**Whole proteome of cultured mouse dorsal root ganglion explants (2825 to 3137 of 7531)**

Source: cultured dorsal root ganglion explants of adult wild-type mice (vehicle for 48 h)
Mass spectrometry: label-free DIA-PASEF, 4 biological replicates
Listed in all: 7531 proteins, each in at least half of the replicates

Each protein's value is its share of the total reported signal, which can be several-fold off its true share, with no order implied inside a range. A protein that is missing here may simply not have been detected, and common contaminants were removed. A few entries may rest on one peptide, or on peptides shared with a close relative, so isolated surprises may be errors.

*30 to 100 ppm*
Abhd6 (Monoacylglycerol lipase ABHD6)
Abr (Active breakpoint cluster region-related protein)
Acad10 (Acyl-CoA dehydrogenase family member 10)
Acot11 (Acyl-coenzyme A thioesterase 11)
Actc1 (Actin, alpha cardiac muscle 1)
Acy1 (Aminoacylase-1)
Ag2 (Uncharacterized protein C11orf96 homolog)
Agap3 (Arf-GAP with GTPase, ANK repeat and PH domain-containing protein 3)
Ago2 (Protein argonaute-2)
Agps (Alkyldihydroxyacetonephosphate synthase, peroxisomal)
Ahctf1 (Protein ELYS)
Ak4 (Adenylate kinase 4, mitochondrial)
Akr1b8 (Aldose reductase-related protein 2)
Alg10b (Dol-P-Glc:Glc(2)Man(9)GlcNAc(2)-PP-Dol alpha-1,2-glucosyltransferase)
Alg5 (Dolichyl-phosphate beta-glucosyltransferase)
Alpl (Alkaline phosphatase, tissue-nonspecific isozyme)
Ankh (Mineralization regulator ANKH)
Ano10 (Anoctamin-10)
Aplp2 (Amyloid beta precursor like protein 2)
Arf1 (ADP-ribosylation factor 1)
Arhgef16 (Rho guanine nucleotide exchange factor 16)
Armc10 (Armadillo repeat-containing protein 10)
Asap1 (Arf-GAP with SH3 domain, ANK repeat and PH domain-containing protein 1)
Atp11a (Phospholipid-transporting ATPase IH)
Brap (BRCA1-associated protein)
Btf3 (Transcription factor BTF3)
C2cd2l (Phospholipid transfer protein C2CD2L)
Ca1 (Carbonic anhydrase 1)
Calb1 (Calbindin)
Cav2 (Caveolin-2)
Cd55 (Complement decay-accelerating factor, GPI-anchored)
Cd68 (Macrosialin)
Cdc42bpa (Serine/threonine-protein kinase MRCK alpha)
Cdc42ep4 (Cdc42 effector protein 4)
Cdc5l (Cell division cycle 5-like protein)
Cdkn1b (Cyclin-dependent kinase inhibitor 1B)
Celf1 (CUGBP Elav-like family member 1)
Chmp6 (Charged multivesicular body protein 6)
Cirbp (Cold-inducible RNA-binding protein)
Clip3 (CAP-Gly domain-containing linker protein 3)
Col2a1 (Collagen alpha-1(II) chain)
Cryl1 (Lambda-crystallin homolog)
Cryzl1 (Quinone oxidoreductase-like protein 1)
Csk (Tyrosine-protein kinase CSK)
Csrp2 (Cysteine and glycine-rich protein 2)
Cstf1 (Cleavage stimulation factor subunit 1)
Ctbp2 (C-terminal-binding protein 2)
Ctps2 (CTP synthase 2)
Cwc15 (Spliceosome-associated protein CWC15 homolog)
Cyp20a1 (Cytochrome P450 20A1)
D8Ertd738e (Leydig cell tumor 10 kDa protein homolog)
Dcaf7 (DDB1- and CUL4-associated factor 7)
Dcaf8 (DDB1- and CUL4-associated factor 8)
Ddrgk1 (DDRGK domain-containing protein 1)
Ddx18 (ATP-dependent RNA helicase DDX18)
Derl1 (Derlin-1)
Dffa (DNA fragmentation factor subunit alpha)
Dgkh (Diacylglycerol kinase eta)
Dgki (Diacylglycerol kinase iota)
Diaph1 (Protein diaphanous homolog 1)
Dkc1 (H/ACA ribonucleoprotein complex subunit DKC1)
Dmac2l (ATP synthase subunit s, mitochondrial)
Dnajc6 (Auxilin)
Dock1 (Dedicator of cytokinesis protein 1)
Dock11 (Dedicator of cytokinesis protein 11)
Elmo2 (Engulfment and cell motility protein 2)
Entpd5 (Ectonucleoside triphosphate diphosphohydrolase 5)
Epb41l1 (Band 4.1-like protein 1)
Epn2 (Epsin-2)
Erap1 (Endoplasmic reticulum aminopeptidase 1)
Exoc1 (Exocyst complex component 1)
Exoc3 (Exocyst complex component 3)
Exoc4 (Exocyst complex component 4)
Faf1 (FAS-associated factor 1)
Fam114a2 (Protein FAM114A2)
Fam234a (Protein FAM234A)
Fgf12 (Fibroblast growth factor 12)
Fhl3 (Four and a half LIM domains protein 3)
Frmd4a (FERM domain-containing protein 4A)
Fv1 (Friend virus susceptibility protein 1)
Gabarapl1 (Gamma-aminobutyric acid receptor-associated protein-like 1)
Gak (Cyclin-G-associated kinase)
Galc (Galactocerebrosidase)
Gale (UDP-glucose 4-epimerase)
Galk2 (N-acetylgalactosamine kinase)
Galm (Galactose mutarotase)
Galnt14 (Polypeptide N-acetylgalactosaminyltransferase 14)
Galnt2 (Polypeptide N-acetylgalactosaminyltransferase 2)
Get4 (Golgi to ER traffic protein 4 homolog)
Gfap (Glial fibrillary acidic protein)
Gfpt1 (Glutamine--fructose-6-phosphate aminotransferase [isomerizing] 1)
Ggct (Gamma-glutamylcyclotransferase)
Ggta1 (N-acetyllactosaminide alpha-1,3-galactosyltransferase)
Glrx (Glutaredoxin-1)
Glrx5 (Glutaredoxin-related protein 5, mitochondrial)
Gmpr (GMP reductase 1)
Gmpr2 (GMP reductase 2)
Golga2 (Golgin subfamily A member 2)
Golim4 (Golgi integral membrane protein 4)
Golm2 (Protein GOLM2)
Gpx7 (Glutathione peroxidase 7)
Gpx8 (Probable glutathione peroxidase 8)
Gripap1 (GRIP1-associated protein 1)
Gsk3a (Glycogen synthase kinase-3 alpha)
Gstt1 (Glutathione S-transferase theta-1)
Gstz1 (Maleylacetoacetate isomerase)
Hmbs (Porphobilinogen deaminase)
Hmgcl (Hydroxymethylglutaryl-CoA lyase, mitochondrial)
Hras (GTPase HRas)
Htatip2 (Protein HTATIP2)
Htatsf1 (17S U2 SnRNP complex component HTATSF1)
Ifit3 (Interferon-induced protein with tetratricopeptide repeats 3)
Ift140 (Intraflagellar transport protein 140 homolog)
Igfbp3 (Insulin-like growth factor-binding protein 3)
Ipo9 (Importin-9)
Isoc1 (Isochorismatase domain-containing protein 1)
Itsn2 (Intersectin-2)
Jak1 (Tyrosine-protein kinase JAK1)
Jup (Junction plakoglobin)
Kank2 (KN motif and ankyrin repeat domain-containing protein 2)
Kdelr1 (ER lumen protein-retaining receptor 1)
Kdm1a (Lysine-specific histone demethylase 1A)
Kpna2 (Importin subunit alpha-1)
Kpna3 (Importin subunit alpha-4)
Kpna6 (Importin subunit alpha-7)
Larp4b (La-related protein 4B)
Lgals8 (Galectin-8)
Litaf (Lipopolysaccharide-induced tumor necrosis factor-alpha factor homolog)
Lsm14b (Protein LSM14 homolog B)
Lsm3 (U6 snRNA-associated Sm-like protein LSm3)
Lsm4 (U6 snRNA-associated Sm-like protein LSm4)
Luc7l2 (Putative RNA-binding protein Luc7-like 2)
Macroh2a2 (Core histone macro-H2A.2)
Man1b1 (Endoplasmic reticulum mannosyl-oligosaccharide 1,2-alpha-mannosidase)
Map2k2 (Dual specificity mitogen-activated protein kinase kinase 2)
Mapk8ip3 (C-Jun-amino-terminal kinase-interacting protein 3)
Mboat7 (Membrane-bound acylglycerophosphatidylinositol O-acyltransferase MBOAT7)
Memo1 (Protein MEMO1)
Mettl26 (Methyltransferase-like 26)
Mien1 (Migration and invasion enhancer 1)
Mindy1 (Ubiquitin carboxyl-terminal hydrolase MINDY-1)
Mms19 (MMS19 nucleotide excision repair protein homolog)
Mob4 (MOB-like protein phocein)
Mrpl12 (Large ribosomal subunit protein bL12m)
Mrpl18 (Large ribosomal subunit protein uL18m)
Mrpl39 (Large ribosomal subunit protein mL39)
Mrpl47 (Large ribosomal subunit protein uL29m)
Mrps16 (Small ribosomal subunit protein bS16m)
Mrps34 (Small ribosomal subunit protein mS34)
Mrps36
Mtnd1 (NADH-ubiquinone oxidoreductase chain 1)
Mtor (Serine/threonine-protein kinase mTOR)
Mtres1 (Mitochondrial transcription rescue factor 1)
Mug1 (Murinoglobulin-1)
Mxra7 (Matrix-remodeling-associated protein 7)
Naa10 (N-alpha-acetyltransferase 10)
Naalad2 (N-acetylated-alpha-linked acidic dipeptidase 2)
Nagk (N-acetyl-D-glucosamine kinase)
Ncam2 (Neural cell adhesion molecule 2)
Ncor2 (Nuclear receptor corepressor 2)
Ndel1 (Nuclear distribution protein nudE-like 1)
Ndrg3 (Protein NDRG3)
Nptxr (Neuronal pentraxin receptor)
Nrbp2 (Nuclear receptor-binding protein 2)
Nrdc (Nardilysin)
Numbl (Numb-like protein)
Nup54 (Nuclear pore complex protein Nup54)
Oga (Protein O-GlcNAcase)
Osbpl1a (Oxysterol-binding protein-related protein 1)
Osbpl6 (Oxysterol-binding protein-related protein 6)
Osbpl9 (Oxysterol-binding protein-related protein 9)
Oxa1l (Mitochondrial inner membrane protein OXA1L)
Pals1 (Protein PALS1)
Papss1 (Bifunctional 3'-phosphoadenosine 5'-phosphosulfate synthase 1)
Pdpr (Pyruvate dehydrogenase phosphatase regulatory subunit, mitochondrial)
Pecam1 (Platelet endothelial cell adhesion molecule)
Pef1 (Peflin)
Pex11b (Peroxisomal membrane protein 11B)
Pex5 (Peroxisomal targeting signal 1 receptor)
Phyhipl (Phytanoyl-CoA hydroxylase-interacting protein-like)
Pi4ka (Phosphatidylinositol 4-kinase alpha)
Pigk (GPI-anchor transamidase)
Pip4k2c (Phosphatidylinositol 5-phosphate 4-kinase type-2 gamma)
Pitpnb (Phosphatidylinositol transfer protein beta isoform)
Pitpnm2 (Membrane-associated phosphatidylinositol transfer protein 2)
Pla2g15 (Lysosomal phospholipase A and acyltransferase)
Plcd1 (1-phosphatidylinositol 4,5-bisphosphate phosphodiesterase delta-1)
Plekho2 (Pleckstrin homology domain-containing family O member 2)
Plod1 (Procollagen-lysine,2-oxoglutarate 5-dioxygenase 1)
Plxna2 (Plexin-A2)
Pnkp (Bifunctional polynucleotide phosphatase/kinase)
Pnpo (Pyridoxine-5'-phosphate oxidase)
Polr2a (DNA-directed RNA polymerase II subunit RPB1)
Pom121 (Nuclear envelope pore membrane protein POM 121)
Ppp1r21 (Protein phosphatase 1 regulatory subunit 21)
Ppp4c (Serine/threonine-protein phosphatase 4 catalytic subunit)
Prkar1b (cAMP-dependent protein kinase type I-beta regulatory subunit)
Prkce (Protein kinase C epsilon type)
Prmt5 (Protein arginine N-methyltransferase 5)
Prrc2c (Protein PRRC2C)
Prrt2 (Proline-rich transmembrane protein 2)
Ptgfrn (Prostaglandin F2 receptor negative regulator)
Ptprg (Receptor-type tyrosine-protein phosphatase gamma)
Ptprj (Receptor-type tyrosine-protein phosphatase eta)
Pxdn (Peroxidasin homolog)
Pycr3 (Pyrroline-5-carboxylate reductase 3)
Pygl (Glycogen phosphorylase, liver form)
Rab31 (Ras-related protein Rab-31)
Rab4a (Ras-related protein Rab-4A)
Rabgef1 (Rab5 GDP/GTP exchange factor)
Ranbp10 (Ran-binding protein 10)
Rbm12 (RNA-binding protein 12)
Rdh5 (Retinol dehydrogenase 5)
Reck (Reversion-inducing cysteine-rich protein with Kazal motifs)
Recql (ATP-dependent DNA helicase Q1)
Rel (Proto-oncogene c-Rel)
Rhot1 (Mitochondrial Rho GTPase 1)
Rmdn3 (Regulator of microtubule dynamics protein 3)
Rmnd1 (Required for meiotic nuclear division protein 1 homolog)
Rnf14 (E3 ubiquitin-protein ligase RNF14)
Rnpep (Aminopeptidase B)
Rpap3 (RNA polymerase II-associated protein 3)
Rras2 (Ras-related protein R-Ras2)
Rundc3a (RUN domain-containing protein 3A)
Sap18 (Histone deacetylase complex subunit SAP18)
Sart3 (Spliceosome associated factor 3, U4/U6 recycling protein)
Scamp2 (Secretory carrier-associated membrane protein 2)
Scn10a (Sodium channel protein type 10 subunit alpha)
Scn11a (Sodium channel protein type 11 subunit alpha)
Sec11c (Signal peptidase complex catalytic subunit SEC11C)
Sec62 (Translocation protein SEC62)
Seh1l (Nucleoporin SEH1)
Sestd1 (SEC14 domain and spectrin repeat-containing protein 1)
Sez6l2 (Seizure 6-like protein 2)
Sfrp4 (Secreted frizzled-related sequence protein 4)
Sh3gl1 (Endophilin-A2)
Sh3pxd2b (SH3 and PX domain-containing protein 2B)
Sirt5 (NAD-dependent protein deacylase sirtuin-5, mitochondrial)
Slc12a4 (Solute carrier family 12 member 4)
Slc30a7 (Zinc transporter 7)
Slc36a1 (Proton-coupled amino acid transporter 1)
Slc39a7 (Zinc transporter SLC39A7)
Slit1 (Slit homolog 1 protein)
Smc1a (Structural maintenance of chromosomes protein 1A)
Smchd1 (Structural maintenance of chromosomes flexible hinge domain-containing protein 1)
Smyd2 (N-lysine methyltransferase SMYD2)
Snrnp40 (U5 small nuclear ribonucleoprotein 40 kDa protein)
Snw1 (SNW domain-containing protein 1)
Snx7 (Sorting nexin-7)
Soat1 (Sterol O-acyltransferase 1)
Spag9 (C-Jun-amino-terminal kinase-interacting protein 4)
Spart (Spartin)
Spast (Spastin)
Spryd7 (SPRY domain-containing protein 7)
Stard10 (START domain-containing protein 10)
Stat2 (Signal transducer and activator of transcription 2)
Stbd1 (Starch-binding domain-containing protein 1)
Strip1 (Striatin-interacting protein 1)
Strn (Striatin)
Strn3 (Striatin-3)
Sun1 (SUN domain-containing protein 1)
Supt6h (Transcription elongation factor SPT6)
Syn2 (Synapsin-2)
Tacc1 (Transforming acidic coiled-coil-containing protein 1)
Tap1 (Antigen peptide transporter 1)
Tcerg1 (Transcription elongation regulator 1)
Tdrkh (Tudor and KH domain-containing protein)
Tecpr1 (Tectonin beta-propeller repeat-containing protein 1)
Thoc6 (THO complex subunit 6 homolog)
Timmdc1 (Complex I assembly factor TIMMDC1, mitochondrial)
Tmco1 (Calcium load-activated calcium channel)
Tmem230 (Transmembrane protein 230)
Tmem245 (Transmembrane protein 245)
Tmem63b (Mechanosensitive cation channel TMEM63B)
Tmf1 (TATA element modulatory factor)
Tmod1 (Tropomodulin-1)
Tnks1bp1 (182 kDa tankyrase-1-binding protein)
Tnpo2 (Transportin-2)
Top2b (DNA topoisomerase 2-beta)
Trappc12 (Trafficking protein particle complex subunit 12)
Trappc14 (Trafficking protein particle complex subunit 14)
Trappc5 (Trafficking protein particle complex subunit 5)
Trex1 (Three-prime repair exonuclease 1)
Trim25 (E3 ubiquitin/ISG15 ligase TRIM25)
Trmt10c (tRNA methyltransferase 10 homolog C)
Trp53i11 (Tumor protein p53-inducible protein 11)
Ttll12 (Tubulin--tyrosine ligase-like protein 12)
Ttyh1 (Protein tweety homolog 1)
Ubap2 (Ubiquitin-associated protein 2)
Ubfd1 (Ubiquitin domain-containing protein UBFD1)
Ubqln1 (Ubiquilin-1)
Ubxn6 (UBX domain-containing protein 6)
Unc45a (Protein unc-45 homolog A)
Uprt (Uracil phosphoribosyltransferase homolog)
Usp25 (Ubiquitin carboxyl-terminal hydrolase 25)
Vamp5 (Vesicle-associated membrane protein 5)
Vkorc1l1 (Vitamin K epoxide reductase complex subunit 1-like protein 1)
Vma21 (Vacuolar ATPase assembly integral membrane protein Vma21)
Vps13c (Intermembrane lipid transfer protein VPS13C)
Vps16 (Vacuolar protein sorting-associated protein 16 homolog)
Vps28 (Vacuolar protein sorting-associated protein 28 homolog)
Vps45 (Vacuolar protein sorting-associated protein 45)
Vps50 (Syndetin)
Vps51 (Vacuolar protein sorting-associated protein 51 homolog)
Washc4 (WASH complex subunit 4)
Wdr26 (WD repeat-containing protein 26)
Ythdf3 (YTH domain-containing family protein 3)
Zc3h11a (Zinc finger CCCH domain-containing protein 11A)
Zc3hav1 (Zinc finger CCCH-type antiviral protein 1)
Zdhhc2 (Palmitoyltransferase ZDHHC2)
Zmym4 (Zinc finger MYM-type protein 4)
Zwint (Outer kinetochore KNL1 complex subunit ZWINT)
Zyg11b (Protein zyg-11 homolog B)